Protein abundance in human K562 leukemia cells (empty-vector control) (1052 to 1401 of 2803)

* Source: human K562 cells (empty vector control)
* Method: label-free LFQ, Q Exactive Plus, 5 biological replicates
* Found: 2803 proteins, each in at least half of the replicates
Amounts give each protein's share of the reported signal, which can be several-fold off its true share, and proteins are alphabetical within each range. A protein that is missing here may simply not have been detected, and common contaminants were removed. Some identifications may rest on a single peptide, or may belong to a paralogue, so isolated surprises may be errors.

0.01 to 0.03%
* AASDHPPT – L-aminoadipate-semialdehyde dehydrogenase-phosphopantetheinyl transferase
* ACACA/ACACB – Acetyl-CoA carboxylase 1
* ACOX1 – Peroxisomal acyl-coenzyme A oxidase 1
* ADAR – Double-stranded RNA-specific adenosine deaminase
* AGFG1 – Arf-GAP domain and FG repeat-containing protein 1
* AIP – AH receptor-interacting protein
* AKR1A1 – Aldo-keto reductase family 1 member A1
* AKR1C1/AKR1C2 – Aldo-keto reductase family 1 member C1
* AKR7A2/AKR7L/AKR7A3 – Aflatoxin B1 aldehyde reductase member 2
* ALDH9A1 – 4-trimethylaminobutyraldehyde dehydrogenase
* AP1B1 – AP-1 complex subunit beta-1
* ARFGAP2 – ADP-ribosylation factor GTPase-activating protein 2
* ARPC5 – Actin-related protein 2/3 complex subunit 5
* ARRB1 – Beta-arrestin-1
* ATP2A2/ATP2A1 – Sarcoplasmic/endoplasmic reticulum calcium ATPase 2
* ATP5MF – ATP synthase F(0) complex subunit f, mitochondrial
* ATP6V0A1 – V-type proton ATPase 116 kDa subunit a 1
* ATXN10 – Ataxin-10
* BCL2L13 – Bcl-2-like protein 13
* BID – BH3-interacting domain death agonist
* BOP1 – Ribosome biogenesis protein BOP1
* BUD31 – Protein BUD31 homolog
* BZW1 – eIF5-mimic protein 2
* CAPG – Macrophage-capping protein
* CARM1 – Histone-arginine methyltransferase CARM1
* CAT – Catalase
* CBFB – Core-binding factor subunit beta
* CCDC124 – Coiled-coil domain-containing protein 124
* CD2AP – CD2-associated protein
* CDK2/CDK3 – Cyclin-dependent kinase 2
* CELF2 – CUGBP Elav-like family member 2
* CHCHD2/CHCHD2P9 – Coiled-coil-helix-coiled-coil-helix domain-containing protein 2
* CLIC4/CLIC5/CLIC6 – Chloride intracellular channel protein 4
* CLPP – ATP-dependent Clp protease proteolytic subunit, mitochondrial
* CLTA – Clathrin light chain A
* CMAS – N-acylneuraminate cytidylyltransferase
* CNN2 – Calponin-2
* COPA – Coatomer subunit alpha
* COPB2 – Coatomer subunit beta'
* COPS3 – COP9 signalosome complex subunit 3
* COPS8 – COP9 signalosome complex subunit 8
* CPOX – Oxygen-dependent coproporphyrinogen-III oxidase, mitochondrial
* CPPED1 – Serine/threonine-protein phosphatase CPPED1
* CPSF3 – Cleavage and polyadenylation specificity factor subunit 3
* CPT2 – Carnitine O-palmitoyltransferase 2, mitochondrial
* CTBP1 – C-terminal-binding protein 1
* CTNNBL1 – Beta-catenin-like protein 1
* DBN1 – Drebrin
* DBNL – Drebrin-like protein
* DCXR – L-xylulose reductase
* DHFR/DHFR2 – Dihydrofolate reductase
* DNAJA1 – DnaJ homolog subfamily A member 1
* DNAJB1 – DnaJ homolog subfamily B member 1
* DNAJB11 – DnaJ homolog subfamily B member 11
* DNAJC7 – DnaJ homolog subfamily C member 7
* DRG1 – Developmentally-regulated GTP-binding protein 1
* DYNC1I2 – Cytoplasmic dynein 1 intermediate chain 2
* DYNC1LI1 – Cytoplasmic dynein 1 light intermediate chain 1
* ECI2 – Enoyl-CoA delta isomerase 2
* ECPAS – Proteasome adapter and scaffold protein ECM29
* EHD1/EHD3 – EH domain-containing protein 1
* EIF2B2 – Translation initiation factor eIF2B subunit beta
* EIF2B3 – Translation initiation factor eIF2B subunit gamma
* EIF3H – Eukaryotic translation initiation factor 3 subunit H
* EIF3M – Eukaryotic translation initiation factor 3 subunit M
* EPB41L3 – Erythrocyte membrane protein band 4.1 like 3
* ERLIN2 – Erlin-2
* ERO1A/ERO1B – ERO1-like protein alpha
* EXOSC2 – Exosome complex component RRP4
* EXOSC3 – Exosome complex component RRP40
* EXOSC4 – Exosome complex component RRP41
* EXOSC6 – Exosome complex component MTR3
* EXOSC7 – Exosome complex component RRP42
* FAF2 – FAS-associated factor 2
* FKBP8 – Peptidyl-prolyl cis-trans isomerase FKBP8
* FLOT1 – Flotillin-1
* FTH1 – Ferritin heavy chain
* FTSJ3 – pre-rRNA 2'-O-ribose RNA methyltransferase FTSJ3
* GALK1 – Galactokinase
* GALM – Galactose mutarotase
* GAR1 – H/ACA ribonucleoprotein complex subunit 1
* GCLM – Glutamate--cysteine ligase regulatory subunit
* GET3 – ATPase GET3
* GGCT – Gamma-glutamylcyclotransferase
* GHITM – Growth hormone-inducible transmembrane protein
* GLS – Glutaminase kidney isoform, mitochondrial
* GORASP2 – Golgi reassembly-stacking protein 2
* GPS1 – COP9 signalosome complex subunit 1
* GRSF1 – G-rich sequence factor 1
* HEXB – Beta-hexosaminidase subunit beta
* HIBCH – 3-hydroxyisobutyryl-CoA hydrolase, mitochondrial
* HINT2 – Adenosine 5'-monophosphoramidase HINT2
* HNRNPC – Heterogeneous nuclear ribonucleoproteins C1/C2
* HNRNPH2 – Heterogeneous nuclear ribonucleoprotein H2
* HSPA14 – Heat shock 70 kDa protein 14
* HSPA4L – Heat shock 70 kDa protein 4L
* ICAM1 – Intercellular adhesion molecule 1
* IDH3B – Isocitrate dehydrogenase [NAD] subunit beta, mitochondrial
* IDH3G – Isocitrate dehydrogenase [NAD] subunit gamma, mitochondrial
* IMPA1 – Inositol monophosphatase 1
* IPO11 – Importin-11
* IPO9 – Importin-9
* ITPA – Inosine triphosphate pyrophosphatase
* KIF5B/KIF5A – Kinesin-1 heavy chain
* LSM12 – Protein LSM12
* MAGEC1 – Melanoma-associated antigen C1
* MAK16 – Protein MAK16 homolog
* MAP1LC3B/MAP1LC3B2/MAP1LC3A – Microtubule-associated protein 1 light chain 3 beta
* MCCC2 – Methylcrotonoyl-CoA carboxylase beta chain, mitochondrial
* MDC1 – Mediator of DNA damage checkpoint protein 1
* MED17 – Mediator of RNA polymerase II transcription subunit 17
* MESD – LRP chaperone MESD
* MPST – 3-mercaptopyruvate sulfurtransferase
* MRE11 – Double-strand break repair protein MRE11
* MRPL4 – Large ribosomal subunit protein uL4m
* MRPS17 – Small ribosomal subunit protein uS17m
* MRPS18B – Small ribosomal subunit protein mS40
* MRPS27 – Small ribosomal subunit protein mS27
* MRPS35 – Small ribosomal subunit protein mS35
* MRTO4 – mRNA turnover protein 4 homolog
* MSH2 – DNA mismatch repair protein Msh2
* MSH6 – DNA mismatch repair protein Msh6
* MTA2 – Metastasis-associated protein MTA2
* MTHFD2 – Bifunctional methylenetetrahydrofolate dehydrogenase/cyclohydrolase, mitochondrial
* MYL4 – Myosin light chain 4
* NAA15/NAA16 – N-alpha-acetyltransferase 15, NatA auxiliary subunit
* NAPA/NAPB – Alpha-soluble NSF attachment protein
* NCBP1 – Nuclear cap-binding protein subunit 1
* NDUFAF2 – NADH dehydrogenase [ubiquinone] 1 alpha subcomplex assembly factor 2
* NDUFB3 – NADH dehydrogenase [ubiquinone] 1 beta subcomplex subunit 3
* NDUFS4 – NADH dehydrogenase [ubiquinone] iron-sulfur protein 4, mitochondrial
* NDUFS8 – NADH dehydrogenase [ubiquinone] iron-sulfur protein 8, mitochondrial
* NDUFV1 – NADH dehydrogenase [ubiquinone] flavoprotein 1, mitochondrial
* NECAP2 – Adaptin ear-binding coat-associated protein 2
* NELFCD – Negative elongation factor C/D
* NHP2 – H/ACA ribonucleoprotein complex subunit 2
* NSF – Vesicle-fusing ATPase
* NTMT1 – N-terminal Xaa-Pro-Lys N-methyltransferase 1
* NUDCD2 – NudC domain-containing protein 2
* NUP133 – Nuclear pore complex protein Nup133
* NUP43 – Nucleoporin Nup43
* NUP54 – Nucleoporin p54
* OCIAD1 – OCIA domain-containing protein 1
* OXSR1/STK39 – Serine/threonine-protein kinase OSR1
* PDCD6 – Programmed cell death protein 6
* PFDN2 – Prefoldin subunit 2
* PFKM – ATP-dependent 6-phosphofructokinase, muscle type
* PICALM – Phosphatidylinositol-binding clathrin assembly protein
* PIH1D1 – PIH1 domain-containing protein 1
* PLAA – Phospholipase A-2-activating protein
* PLD3 – 5'-3' exonuclease PLD3
* PLOD1 – Procollagen-lysine,2-oxoglutarate 5-dioxygenase 1
* PNPT1 – Polyribonucleotide nucleotidyltransferase 1, mitochondrial
* POLE3 – DNA polymerase epsilon subunit 3
* POLR1C – DNA-directed RNA polymerases I and III subunit RPAC1
* POLR2E – DNA-directed RNA polymerases I, II, and III subunit RPABC1
* POLR2H – DNA-directed RNA polymerases I, II, and III subunit RPABC3
* PPOX – Protoporphyrinogen oxidase
* PPP1CB – Serine/threonine-protein phosphatase PP1-beta catalytic subunit
* PPP1R14B – Protein phosphatase 1 regulatory subunit 14B
* PPP6C – Serine/threonine-protein phosphatase 6 catalytic subunit
* PQBP1 – Polyglutamine-binding protein 1
* PRKAR2A – cAMP-dependent protein kinase type II-alpha regulatory subunit
* PRMT5 – Protein arginine N-methyltransferase 5
* PRPF31 – U4/U6 small nuclear ribonucleoprotein Prp31
* PRPF40A – Pre-mRNA-processing factor 40 homolog A
* PRRC2A – Protein PRRC2A
* PRRC2C – Protein PRRC2C
* PSMD10 – 26S proteasome non-ATPase regulatory subunit 10
* PSMF1 – Proteasome inhibitor PI31 subunit
* PTPN1 – Tyrosine-protein phosphatase non-receptor type 1
* PTPRC – Receptor-type tyrosine-protein phosphatase C
* PTRH2 – Peptidyl-tRNA hydrolase 2, mitochondrial
* PURA – Transcriptional activator protein Pur-alpha
* PUS1 – Pseudouridylate synthase 1 homolog
* QKI – KH domain-containing RNA-binding protein QKI
* QPRT – Nicotinate-nucleotide pyrophosphorylase [carboxylating]
* RAB4A – Ras-related protein Rab-4A
* RAD23A – UV excision repair protein RAD23 homolog A
* RAD50 – DNA repair protein RAD50
* RANBP2/RGPD5/RGPD1/… – E3 SUMO-protein ligase RanBP2
* RANBP3 – Ran-binding protein 3
* RBM10 – RNA-binding protein 10
* RCSD1 – CapZ-interacting protein
* REXO2 – Oligoribonuclease, mitochondrial
* RFC2 – Replication factor C subunit 2
* RHOG – Rho-related GTP-binding protein RhoG
* RHOXF2 – Rhox homeobox family member 2
* RPIA – Ribose-5-phosphate isomerase
* RPL24 – Large ribosomal subunit protein eL24
* RPRD1B – Regulation of nuclear pre-mRNA domain-containing protein 1B
* RPS29 – Small ribosomal subunit protein uS14
* RPS6 – Small ribosomal subunit protein eS6
* RSL1D1 – Ribosomal L1 domain-containing protein 1
* RSU1 – Ras suppressor protein 1
* RTN3 – Reticulon-3
* SAR1A – Small COPII coat GTPase SAR1A
* SART3 – Spliceosome associated factor 3, U4/U6 recycling protein
* SDF4 – 45 kDa calcium-binding protein
* SDSL – Serine dehydratase-like
* SEC23B – Protein transport protein Sec23B
* SEC24C – Protein transport protein Sec24C
* SEC63 – Translocation protein SEC63 homolog
* SGTA – Small glutamine-rich tetratricopeptide repeat-containing protein alpha
* SKIC8 – Superkiller complex protein 8
* SLC25A13 – Electrogenic aspartate/glutamate antiporter SLC25A13, mitochondrial
* SMARCC1 – SWI/SNF complex subunit SMARCC1
* SMARCC2 – SWI/SNF complex subunit SMARCC2
* SNAP23 – Synaptosomal-associated protein 23
* SNRNP40 – U5 small nuclear ribonucleoprotein 40 kDa protein
* SNRPB2 – U2 small nuclear ribonucleoprotein B''
* SNRPF – Small nuclear ribonucleoprotein F
* SNW1 – SNW domain-containing protein 1
* SNX1 – Sorting nexin-1
* SNX3 – Sorting nexin-3
* SON – Protein SON
* SPCS2 – Signal peptidase complex subunit 2
* SPTLC1 – Serine palmitoyltransferase 1
* SRP54 – Signal recognition particle subunit SRP54
* SRP68 – Signal recognition particle subunit SRP68
* STAT1 – Signal transducer and activator of transcription 1-alpha/beta
* STAT3 – Signal transducer and activator of transcription 3
* STAT5A – Signal transducer and activator of transcription 5A
* STK26 – Serine/threonine-protein kinase 26
* SUPT5H – Transcription elongation factor SPT5
* SYMPK – Symplekin
* TAF15 – TATA-binding protein-associated factor 2N
* TBCA – Tubulin-specific chaperone A
* TBRG4 – FAST kinase domain-containing protein 4
* TCERG1 – Transcription elongation regulator 1
* TFAM – Transcription factor A, mitochondrial
* TMOD3 – Tropomodulin-3
* TMX1 – Thioredoxin-related transmembrane protein 1
* TNPO3 – Transportin-3
* TOMM20 – Mitochondrial import receptor subunit TOM20 homolog
* TOR1AIP1 – Torsin-1A-interacting protein 1
* TPM4 – Tropomyosin 4
* TPP2 – Tripeptidyl-peptidase 2
* TRIM25 – E3 ubiquitin/ISG15 ligase TRIM25
* TRMT2A – tRNA (uracil-5-)-methyltransferase homolog A
* TSNAX – Translin-associated protein X
* TTC1 – Tetratricopeptide repeat protein 1
* TXNRD1 – Thioredoxin reductase 1, cytoplasmic
* UBAP2L – Ubiquitin-associated protein 2-like
* UBE2I – SUMO-conjugating enzyme UBC9
* UCHL3 – Ubiquitin carboxyl-terminal hydrolase isozyme L3
* UFC1 – Ubiquitin-fold modifier-conjugating enzyme 1
* UGGT1/UGGT2 – UDP-glucose:glycoprotein glucosyltransferase 1
* UQCR10 – Cytochrome b-c1 complex subunit 9
* UTP14A/UTP14C – U3 small nucleolar RNA-associated protein 14 homolog A
* VAMP8 – Vesicle-associated membrane protein 8
* VPS26A – Vacuolar protein sorting-associated protein 26A
* VPS29 – Vacuolar protein sorting-associated protein 29
* VTA1 – Vacuolar protein sorting-associated protein VTA1 homolog
* WDHD1 – WD repeat and HMG-box DNA-binding protein 1
* XPO7/RANBP17 – Exportin-7
* YTHDF2 – YTH domain-containing family protein 2
* ZC3H18 – Zinc finger CCCH domain-containing protein 18
* ZNF326 – DBIRD complex subunit ZNF326
* ZRANB2 – Zinc finger Ran-binding domain-containing protein 2

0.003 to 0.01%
* ABCF1 – ATP-binding cassette sub-family F member 1
* ADI1 – Acireductone dioxygenase
* ANXA4 – Annexin A4
* ATP1B3 – Sodium/potassium-transporting ATPase subunit beta-3
* ATP6V1H – V-type proton ATPase subunit H
* BPNT1 – 3'(2'),5'-bisphosphate nucleotidase 1
* BROX – BRO1 domain-containing protein BROX
* CDK11B/CDK11A – Cyclin-dependent kinase 11B
* CHMP2A – Charged multivesicular body protein 2a
* CTSZ – Cathepsin Z
* CUL4B – Cullin-4B
* CUL5 – Cullin-5
* DCTN1 – Dynactin subunit 1
* EPS15 – Epidermal growth factor receptor substrate 15
* FAF1 – FAS-associated factor 1
* FXR1 – RNA-binding protein FXR1
* GATAD2A – Transcriptional repressor p66-alpha
* GRWD1 – Glutamate-rich WD repeat-containing protein 1
* GTF3C4 – General transcription factor 3C polypeptide 4
* HDAC1 – Histone deacetylase 1
* HEXA – Beta-hexosaminidase subunit alpha
* HIBADH – 3-hydroxyisobutyrate dehydrogenase, mitochondrial
* HNRNPLL – Heterogeneous nuclear ribonucleoprotein L-like
* HSPBP1 – Hsp70-binding protein 1
* IDE – Insulin-degrading enzyme
* LRPAP1 – Alpha-2-macroglobulin receptor-associated protein
* M6PR – Cation-dependent mannose-6-phosphate receptor
* MACF1 – Microtubule actin crosslinking factor 1
* MAD2L1 – Mitotic spindle assembly checkpoint protein MAD2A
* MARCKSL1 – MARCKS-related protein
* MRPS23 – Small ribosomal subunit protein mS23
* MRPS31 – Small ribosomal subunit protein mS31
* MSI2 – RNA-binding protein Musashi homolog 2
* MTOR – Serine/threonine-protein kinase mTOR
* MTX2 – Metaxin-2
* NAT10 – RNA cytidine acetyltransferase
* NCAPH – Condensin complex subunit 2
* NCSTN – Nicastrin
* NDUFA11 – NADH dehydrogenase [ubiquinone] 1 alpha subcomplex subunit 11
* NDUFB5 – NADH dehydrogenase [ubiquinone] 1 beta subcomplex subunit 5, mitochondrial
* NHERF1 – Na(+)/H(+) exchange regulatory cofactor NHE-RF1
* NIPSNAP3A/NIPSNAP3B – Protein NipSnap homolog 3A
* NOMO3/NOMO2/NOMO1 – BOS complex subunit NOMO3
* NPLOC4 – Nuclear protein localization protein 4 homolog
* NQO1 – NAD(P)H dehydrogenase [quinone] 1
* NRDC – Nardilysin
* NSDHL – Sterol-4-alpha-carboxylate 3-dehydrogenase, decarboxylating
* NTPCR – Cancer-related nucleoside-triphosphatase
* NUBP2 – Cytosolic Fe-S cluster assembly factor NUBP2
* NUP85 – Nuclear pore complex protein Nup85
* PACSIN2 – Protein kinase C and casein kinase substrate in neurons protein 2
* PAFAH1B1 – Platelet-activating factor acetylhydrolase IB subunit beta
* PFKP – ATP-dependent 6-phosphofructokinase, platelet type
* PGLS – 6-phosphogluconolactonase
* PNPO – Pyridoxine-5'-phosphate oxidase
* POR – NADPH--cytochrome P450 reductase
* PPP3CA/PPP3CB – Protein phosphatase 3 catalytic subunit alpha
* PREP – Prolyl endopeptidase
* RBM12 – RNA-binding protein 12
* RBM17 – Splicing factor 45
* RIDA – 2-iminobutanoate/2-iminopropanoate deaminase
* RPL37A/RPL37AP8 – Large ribosomal subunit protein eL43
* RRM1 – Ribonucleoside-diphosphate reductase large subunit
* RRS1 – Ribosome biogenesis regulatory protein homolog
* SEC22B – Vesicle-trafficking protein SEC22b
* SEC61B – Protein transport protein Sec61 subunit beta
* SEPTIN5 – Septin-5
* SLC2A3/SLC2A14 – Solute carrier family 2, facilitated glucose transporter member 3
* SMAP2 – Stromal membrane-associated protein 2
* SMARCB1 – SWI/SNF-related matrix-associated actin-dependent regulator of chromatin subfamily B member 1
* SMC4 – Structural maintenance of chromosomes protein 4
* SMCHD1 – Structural maintenance of chromosomes flexible hinge domain-containing protein 1
* SPCS3 – Signal peptidase complex subunit 3
* SUMF2 – Inactive C-alpha-formylglycine-generating enzyme 2
* SURF4 – Surfeit locus protein 4
* TBL1XR1 – F-box-like/WD repeat-containing protein TBL1XR1
* TERF2IP – Telomeric repeat-binding factor 2-interacting protein 1
* TFCP2/TFCP2L1 – Alpha-globin transcription factor CP2
* THOC1 – THO complex subunit 1
* THOC6 – THO complex subunit 6
* TIPRL – TIP41-like protein
* TMED2 – Transmembrane emp24 domain-containing protein 2
* TRIM33 – E3 ubiquitin-protein ligase TRIM33
* TXNRD2 – Thioredoxin reductase 2, mitochondrial
* UAP1/UAP1L1 – UDP-N-acetylhexosamine pyrophosphorylase
* UBA6 – Ubiquitin-like modifier-activating enzyme 6
* UFD1 – Ubiquitin recognition factor in ER-associated degradation protein 1
* VBP1 – Prefoldin subunit 3
* WBP11 – WW domain-binding protein 11
* XPO5 – Exportin-5